**Probable rRNA-processing protein EBP2 (EBNA1BP2), Homo sapiens (entries 1 to 278 of 835)**

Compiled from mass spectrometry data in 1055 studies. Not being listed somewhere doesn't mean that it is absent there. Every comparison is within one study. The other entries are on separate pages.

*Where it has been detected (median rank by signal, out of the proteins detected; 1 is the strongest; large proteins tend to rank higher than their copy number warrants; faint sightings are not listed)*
• Flp-In T-REx 293 cells; no. 190 of 8300 (1 study)
• Burkitt lymphoma tumor; no. 200 of 4900 (1 study)
• 293T cells (Homo sapiens with Severe acute respiratory syndrome coronavirus 2); no. 390 of 7600 (1 study)
• Huh7 cells (Homo sapiens with MERS coronavirus); no. 400 of 6900 (1 study)
• RC-K8 cells; no. 470 of 7800 (1 study)
• KYSE-270 cells; no. 480 of 8300 (1 study)
• MDA-MB-436 cells; no. 260 of 1600 (1 study)
• Huh7 cells (Homo sapiens with Severe acute respiratory syndrome coronavirus 2); no. 490 of 5900 (2 studies, 370 to 620)
• NCI-H23 cells; no. 500 of 5400 (2 studies, 400 to 590)
• osteosarcoma cells; no. 600 of 7100 (1 study)
• 1321N1 cells; no. 740 of 11000 (1 study)
• AC16 cells (Homo sapiens with Severe acute respiratory syndrome coronavirus 2); no. 470 of 4400 (1 study)
• HEL cells; no. 540 of 5500 (1 study)
• D283 Med cells; no. 730 of 9600 (1 study)
• QBI-293 cells; no. 640 of 7000 (1 study)
• pancreatic stroma; no. 560 of 5300 (1 study)
• giant cell tumor of bone cells; no. 640 of 7000 (1 study)
• HMC3 cells; no. 700 of 8100 (2 studies, 670 to 720)
• EGI-1 cells; no. 600 of 5800 (1 study)
• VL-17A cells; no. 620 of 6100 (1 study)
• SK-N-SH cells (Homo sapiens with Severe acute respiratory syndrome coronavirus 2); no. 550 of 4600 (1 study)
• HEK293 Flp-In cells; no. 750 of 8400 (1 study)
• BT-20 cells; no. 750 of 8100 (1 study)
• Hs 578T cells; no. 630 of 5600 (2 studies, 520 to 740)
• HSC-6 cells; no. 480 of 3200 (1 study)
• OMM2.3 cells; no. 480 of 3300 (1 study)
• SF188 cells; no. 450 of 2800 (1 study)
• H1792 cells; no. 460 of 2900 (1 study)
• NLF cells; no. 520 of 3600 (1 study)
• MEL202 R625G-DEG cells; no. 780 of 7900 (1 study)
• LS180 cells; no. 920 of 11000 (1 study)
• KCNR cells; no. 830 of 8700 (1 study)
• PSN1 cells; no. 840 of 8900 (1 study)
• TIG-3 cells; no. 730 of 6700 (1 study)
• proximal tubular epithelial cells; no. 710 of 6400 (1 study)
• gastric cancer cell lines; no. 790 of 7500 (1 study)
• pericytes (Homo sapiens with Severe acute respiratory syndrome coronavirus 2); no. 760 of 6500 (1 study)
• fibroblasts (Homo sapiens with Human betaherpesvirus 5); no. 780 of 6900 (1 study)
• PLB-985 cells; no. 740 of 5900 (1 study)
• ACH-3P cells; no. 490 of 2600 (1 study)
• MelJuSo cells; no. 690 of 5000 (2 studies, 550 to 830)
• A431 cells; no. 870 of 7900 (3 studies, 640 to 920)
• H4 cells; no. 710 of 5100 (1 study)
• MDA-MB-435 cells; no. 450 of 2000 (1 study)
• SK-MEL-28 cells; no. 830 of 7000 (2 studies, 740 to 920)
• Calu-3 cells; no. 870 of 7400 (2 studies, 290 to 1400)
• pancreatic cancer cells; no. 810 of 6300 (3 studies, 800 to 930)
• prostate cancer cells; no. 690 of 4500 (4 studies, 570 to 1200)
• SK-MEL-147 cells; no. 910 of 8000 (1 study)
• SUM159PT cells; no. 760 of 5600 (6 studies, 290 to 940)
• LPS141 cells; no. 840 of 6600 (1 study)
• K562 cells; no. 800 of 5900 (23 studies, middle half 610 to 950)
• SK-BR-3 cells; no. 780 of 5600 (3 studies, 660 to 1100)
• MIA PaCa-2 cells; no. 760 of 5200 (11 studies, middle half 690 to 1100)
• Caco-2 cells (Homo sapiens with Severe acute respiratory syndrome coronavirus 2); no. 750 of 5100 (4 studies, 540 to 1700)
• SNU-C5 cells (Homo sapiens with Escherichia coli); no. 1000 of 9100 (1 study)
• N/TERT-1 keratinocytes; no. 880 of 6900 (1 study)
• Huh7 cells; no. 880 of 6900 (13 studies, middle half 680 to 1100)
• MDA-MB-231-LM2 cells; no. 800 of 5600 (1 study)
• pericytes (Homo sapiens with Human immunodeficiency virus 1 with Severe acute respiratory syndrome coronavirus 2); no. 860 of 6500 (1 study)
• RCC4 cells; no. 860 of 6300 (1 study)
• SU.86.86 cells; no. 960 of 7900 (1 study)
• T-REx-293 cells; no. 910 of 7100 (2 studies, 740 to 1100)
• telencephalic organoids; no. 840 of 5900 (1 study)
• embryonic stem cells; no. 920 of 7100 (6 studies, 410 to 1700)
• HEK293 cells; no. 850 of 5900 (48 studies, middle half 720 to 1100)
• MCF7 and T47D cells; no. 950 of 7400 (1 study)
• HEK293A cells; no. 730 of 4400 (1 study)
• A375 cells; no. 840 of 5800 (15 studies, middle half 660 to 1100)
• trophectoderm-like cells; no. 1000 of 8600 (1 study)
• RD cells; no. 980 of 7700 (2 studies, 780 to 1200)
• H460 cells; no. 770 of 4800 (2 studies, 460 to 1100)
• HCT116 cells; no. 830 of 5400 (32 studies, middle half 720 to 1100)
• SCC-25 cells; no. 640 of 3300 (1 study)
• SNU-423 cells; no. 920 of 6600 (1 study)
• KG-1 cells; no. 880 of 6000 (1 study)
• LM3 cells; no. 830 of 5300 (1 study)
• SNU-C5 cells; no. 1000 of 8000 (1 study)
• SK-N-BE(2)-C cells; no. 780 of 4700 (1 study)
• BeWo b30 cells; no. 720 of 4000 (1 study)
• NBL-S cells; no. 720 of 3900 (1 study)
• imBMEP-A cells; no. 690 of 3500 (1 study)
• BPH1 cells; no. 460 of 1600 (1 study)
• Flp-In 293 cells; no. 1000 of 7700 (1 study)
• SK-N-BE(2) cells (Homo sapiens with Human alphaherpesvirus 3); no. 880 of 5600 (1 study)
• MD55A3 cells; no. 1000 of 7700 (1 study)
• RKO cells; no. 850 of 5200 (9 studies, middle half 660 to 1100)
• bone marrow mesenchymal stem cells; no. 990 of 7100 (1 study)
• cancer cell lines; no. 980 of 6900 (2 studies, 730 to 1200)
• iPSC-derived cardioids; no. 800 of 4600 (1 study)
• JSQ-3 cells; no. 680 of 3300 (1 study)
• 143B cells; no. 800 of 4500 (1 study)
• BLM cells; no. 1100 of 7700 (1 study)
• LUHMES cells; no. 820 of 4700 (2 studies, 700 to 950)
• Mast97 cells; no. 1100 of 8700 (1 study)
• SeAx cells; no. 710 of 3500 (1 study)
• HT-29 cells; no. 1000 of 7100 (6 studies, 670 to 1600)
• GAMG cells; no. 1000 of 7000 (2 studies)
• HBLAK cells; no. 600 of 2400 (1 study)
• Patu-T cells; no. 650 of 2800 (1 study)
• tumor pericytes; no. 920 of 5600 (1 study)
• HK-2 cells (Homo sapiens with Severe acute respiratory syndrome coronavirus 2); no. 810 of 4300 (1 study)
• aortic smooth muscle cells; no. 900 of 5300 (1 study)
• 22Rv1 cells; no. 890 of 5100 (9 studies, middle half 760 to 1600)
• 1BR3-hTERT cells; no. 1100 of 7400 (1 study)
• EBC-1 cells; no. 1100 of 7100 (1 study)
• COR-L24 cells; no. 1200 of 8500 (1 study)
• embryoid bodies; no. 1100 of 7200 (1 study)
• NALM-6 cells; no. 1100 of 8100 (1 study)
• HEL92.1.7 cells; no. 970 of 5800 (1 study)
• CuFi-5 cells; no. 770 of 3700 (1 study)
• SIG-M5 cells; no. 970 of 5800 (1 study)
• HLE-B3 cells; no. 870 of 4600 (1 study)
• A375R cells; no. 960 of 5600 (1 study)
• KM12 cells; no. 950 of 5500 (2 studies, 910 to 1000)
• HUVEC-CS cells; no. 990 of 5900 (1 study)
• VM-Cub-1 cells; no. 630 of 2400 (1 study)
• Hep3B2.1-7 cells; no. 1000 of 6600 (1 study)
• UT-7 cells; no. 990 of 5900 (1 study)
• AML cells; no. 1000 of 6000 (3 studies, 330 to 2700)
• KM12L4a cells; no. 980 of 5600 (1 study)
• SKM-1 cells; no. 1000 of 6000 (1 study)
• 293T cells; no. 960 of 5400 (2 studies, 370 to 1500)
• KM12SM cells; no. 1100 of 6700 (1 study)
• Expi293F cells; no. 770 of 3400 (1 study)
• A549-ACE2 cells (Homo sapiens with Severe acute respiratory syndrome coronavirus 2); no. 990 of 5700 (3 studies, 700 to 2500)
• HepG2 cells; no. 1000 of 6000 (20 studies, middle half 810 to 1500)
• NCI-H1568 cells; no. 1100 of 7200 (1 study)
• HMy2.C1R cells; no. 1200 of 7700 (1 study)
• HEK293T cells; no. 970 of 5300 (46 studies, middle half 630 to 1400)
• Kasumi-1 cells; no. 900 of 4500 (3 studies, 810 to 1600)
• H1299 cells; no. 1000 of 5900 (2 studies, 850 to 1200)
• CD8+ CAR-T cells; no. 1100 of 6400 (1 study)
• SW620 cells; no. 1100 of 6500 (5 studies, 780 to 1500)
• SK-MEL-2 cells; no. 1100 of 6600 (1 study)
• MOLM-13 cells; no. 1000 of 5800 (3 studies, 1000 to 1500)
• KG-1a cells; no. 1100 of 6000 (1 study)
• T47D cells; no. 1000 of 5600 (5 studies, 850 to 1600)
• OECM-1 cells; no. 1100 of 6700 (1 study)
• HFFF-TERT fibroblasts (Homo sapiens with Human betaherpesvirus 5); no. 1200 of 7000 (2 studies, 1100 to 1200)
• A549-ACE2 cells; no. 1000 of 5700 (3 studies, 720 to 2200)
• OVCAR-3 cells; no. 1300 of 8700 (2 studies, 800 to 1800)
• low-grade serous ovarian carcinoma cell lines; no. 1000 of 5500 (1 study)
• HEK293T cells (Homo sapiens with Human immunodeficiency virus 1); no. 400 of 800 (1 study)
• SKOV3-IP1 cells; no. 1100 of 6300 (1 study)
• BE(2)-C cells; no. 1000 of 5400 (2 studies, 900 to 1200)
• HAP1 cells; no. 1200 of 7000 (12 studies, middle half 800 to 1600)
• pluripotent stem cells; no. 1100 of 5600 (1 study)
• NCI-H929 cells; no. 1300 of 8500 (1 study)
• A549-hACE2 cells (Homo sapiens with Severe acute respiratory syndrome coronavirus 2); no. 1200 of 6700 (1 study)
• JJN-3 cells; no. 1300 of 8400 (1 study)
• iPSC-derived cardiac cells; no. 1200 of 6800 (1 study)
• OCI-AML2 cells; no. 1000 of 5200 (2 studies, 900 to 1200)
• breast cell lines; no. 700 of 2300 (1 study)
• UM-UC-3 cells; no. 930 of 4100 (2 studies, 750 to 1100)
• MAST109 cells; no. 1400 of 8700 (1 study)
• U1 cells (Homo sapiens with Human immunodeficiency virus 1); no. 1200 of 6400 (1 study)
• OCI-AML5 cells; no. 1100 of 5900 (1 study)
• BxPC-3 cells; no. 840 of 3300 (3 studies, 840 to 1200)
• induced pluripotent stem cells; no. 1200 of 7200 (19 studies, middle half 1000 to 1500)
• OCI-AML3 cells; no. 970 of 4300 (3 studies, 840 to 1200)
• Jurkat cells; no. 1100 of 5900 (18 studies, middle half 940 to 1500)
• double-positive cells; no. 1100 of 5800 (1 study)
• LM2 cells; no. 1300 of 7400 (1 study)
• RS4;11 cells; no. 1100 of 5800 (1 study)
• A431/CCKBR cells; no. 880 of 3500 (1 study)
• LNCaP AI cells; no. 1200 of 6700 (1 study)
• HFFF2 cells (Homo sapiens with Human betaherpesvirus 5); no. 1200 of 6800 (1 study)
• MFM223 and MDA-MB-231 cells; no. 1200 of 6900 (1 study)
• C1R cells; no. 710 of 2200 (1 study)
• low-grade serous ovarian cancer cells; no. 870 of 3400 (1 study)
• MM6 cells; no. 1200 of 5900 (1 study)
• WM-266-4 cells; no. 740 of 2500 (1 study)
• OV231 cells; no. 1300 of 7200 (1 study)
• urothelial tumoroids; no. 930 of 3800 (1 study)
• breast; no. 1200 of 5900 (1 study)
• pericytes; no. 1200 of 6500 (1 study)
• U2OS cells; no. 1100 of 5000 (19 studies, middle half 820 to 1400)
• LP-1 cells; no. 1400 of 8100 (1 study)
• A549-hACE2 cells; no. 1200 of 6700 (1 study)
• stem cell-derived cerebral organoids; no. 1100 of 5600 (1 study)
• hematopoietic stem cells; no. 900 of 3500 (1 study)
• testis; no. 1200 of 5700 (1 study)
• THP-1 cells (Homo sapiens with Semliki Forest virus); no. 1100 of 4900 (1 study)
• MDA-MB-231 cells; no. 1000 of 4600 (36 studies, middle half 890 to 1500)
• KM12C cells; no. 1300 of 6800 (1 study)
• H9 embryonic stem cells; no. 1000 of 4600 (1 study)
• hESC-derived organoids; no. 1300 of 7200 (1 study)
• OMM2.5 cells; no. 890 of 3400 (1 study)
• SD-1 cells; no. 1200 of 5700 (1 study)
• T24 cells; no. 1000 of 4400 (4 studies, 160 to 2200)
• SH-SY5Y cells; no. 1300 of 7500 (12 studies, middle half 920 to 1500)
• H441 cells; no. 1400 of 7600 (3 studies, 640 to 1500)
• U937 cells; no. 1100 of 5400 (6 studies, 770 to 1500)
• GP2d cells; no. 1200 of 6200 (1 study)
• A549 cells; no. 1200 of 6300 (26 studies, middle half 960 to 1500)
• NCI-H2030 cells; no. 1200 of 5600 (2 studies, 680 to 1700)
• MDA-MB-468 cells; no. 1200 of 5600 (5 studies, 710 to 1300)
• fibroblasts; no. 1200 of 5700 (6 studies, 750 to 2700)
• TT cells; no. 1400 of 8100 (1 study)
• SW1463 cells; no. 1500 of 8600 (1 study)
• NCI-H1975 cells; no. 1200 of 5500 (2 studies, 1000 to 1300)
• HaCaT cells; no. 1000 of 3900 (7 studies, 530 to 1400)
• SK-MEL-239 cells; no. 1100 of 4700 (1 study)
• T-ALL cells; no. 1100 of 4800 (2 studies, 620 to 1600)
• neural progenitor cells; no. 1400 of 7300 (3 studies, 830 to 1700)
• JeKo-1 cells; no. 1200 of 5500 (1 study)
• A2780 cells; no. 1200 of 6100 (4 studies, 1000 to 1700)
• MCF10A cells; no. 1100 of 4500 (10 studies, middle half 850 to 1500)
• HT-1080 cells; no. 1100 of 5000 (5 studies, 670 to 1600)
• HEK293T cells (Homo sapiens with Human immunodeficiency virus 2); no. 460 of 820 (1 study)
• ERα-CALUX cells; no. 1100 of 4700 (1 study)
• 451Lu cells; no. 1000 of 4000 (1 study)
• JHOC-5 cells; no. 1300 of 6900 (2 studies, 860 to 1800)
• SK-N-BE(2) cells; no. 1300 of 6600 (2 studies, 820 to 1800)
• ML-2 cells; no. 1200 of 5800 (1 study)
• ovarian clear cell carcinoma cells; no. 1300 of 6100 (1 study)
• HL-60 cells; no. 1100 of 4600 (6 studies, 370 to 2100)
• neurons; no. 1200 of 5800 (1 study)
• KBM-7 cells; no. 1400 of 7500 (1 study)
• neuroblastoma cells; no. 850 of 2700 (2 studies, 690 to 1000)
• SQ20B cells; no. 930 of 3200 (1 study)
• mammary xenograft tumor (Homo sapiens with Mus musculus); no. 1500 of 8100 (1 study)
• LS174T cells; no. 1100 of 4700 (2 studies, 1100 to 1200)
• Calu-3 cells (Homo sapiens with Severe acute respiratory syndrome coronavirus 2); no. 1400 of 7400 (4 studies, 450 to 1600)
• DU145 cells; no. 1300 of 6200 (2 studies, 1100 to 1500)
• KMS-34 cells; no. 1100 of 4700 (1 study)
• A549 cells (Homo sapiens with Influenza A virus); no. 1400 of 7100 (4 studies, 560 to 1500)
• HFFF2 cells; no. 1400 of 6700 (1 study)
• cultured cancer cells; no. 1500 of 8300 (1 study)
• mobilized peripheral blood CD34+ cells; no. 1500 of 8300 (1 study)
• kidney tubular epithelial cells; no. 1600 of 9200 (1 study)
• CD4+ T cells; no. 1200 of 5200 (4 studies, 380 to 1500)
• Mono-Mac-6 cells; no. 1300 of 6000 (1 study)
• HBEC3-KT cells; no. 1200 of 4600 (1 study)
• BEAS-2B cells; no. 1200 of 5200 (2 studies, 1000 to 1400)
• DLD-1 cells; no. 1000 of 3800 (9 studies, middle half 970 to 1200)
• valve interstitial cells; no. 1500 of 7600 (1 study)
• SW480 cells; no. 1400 of 6700 (8 studies, middle half 950 to 1500)
• A1847 cells; no. 1100 of 4400 (1 study)
• colon cancer cells; no. 1300 of 6100 (1 study)
• urothelial tumor cells; no. 1100 of 3700 (1 study)
• HD-MB03 cells; no. 1100 of 4300 (2 studies, 790 to 1500)
• A549 cells (Homo sapiens with Human adenovirus C serotype 5); no. 1300 of 5600 (1 study)
• PC-3 and PC-3M cells; no. 890 of 2600 (1 study)
• BT-474 cells; no. 1300 of 5800 (4 studies, 1200 to 4100)
• iPSC-derived cardiomyocyte differentiation culture; no. 1100 of 4400 (1 study)
• RD cells (Homo sapiens with Enterovirus A71); no. 890 of 2600 (1 study)
• SiHa cells (Homo sapiens with Human papillomavirus type 16); no. 1100 of 3900 (1 study)
• leukemic stem/progenitor cells; no. 1600 of 7800 (1 study)
• exocrine pancreas parenchyma; no. 1400 of 5900 (1 study)
• THP-1 cells; no. 1200 of 4400 (19 studies, middle half 970 to 1400)
• BJ-5ta cells; no. 1400 of 6400 (1 study)
• osteoblasts; no. 1500 of 7100 (1 study)
• OKF6/TERT1 cells; no. 1100 of 4100 (1 study)
• Huh7 cells (Homo sapiens with SARS coronavirus); no. 1400 of 6500 (1 study)
• Caco-2 cells; no. 1300 of 5200 (5 studies, 540 to 4400)
• HPNE cells; no. 1300 of 4900 (1 study)
• ES-2 cells; no. 1300 of 4800 (1 study)
• luminal progenitor cells; no. 1400 of 5800 (1 study)
• Panc-1 cells; no. 1400 of 5900 (7 studies, 570 to 2100)
• PL-21 cells; no. 1400 of 5700 (1 study)
• urothelial cells; no. 1600 of 7500 (1 study)
• BT-549 cells; no. 1400 of 5900 (4 studies, 790 to 1500)
• RH36 cells; no. 1200 of 4300 (1 study)
• cholangiocytes; no. 1600 of 7500 (1 study)
• TEX cells; no. 1500 of 6800 (1 study)
• choroid plexus organoids; no. 1500 of 6300 (1 study)
• RMG-1 cells; no. 930 of 2500 (1 study)
• colon organoids; no. 1600 of 7500 (1 study)
• EA.hy926 cells; no. 1600 of 7900 (2 studies, 1500 to 1800)
• skin tumor; no. 1500 of 6500 (1 study)
• OCI-Ly1 cells; no. 1700 of 7900 (1 study)
• HaCaT cells (Homo sapiens with Human alphaherpesvirus 1); no. 1400 of 5800 (1 study)
• SW1990 cells; no. 1600 of 7000 (1 study)
• iPSC-derived cardiomyocytes; no. 1500 of 6000 (5 studies, 990 to 3200)
• SW48 cells; no. 1100 of 3400 (1 study)
• MKN cells; no. 890 of 2200 (1 study)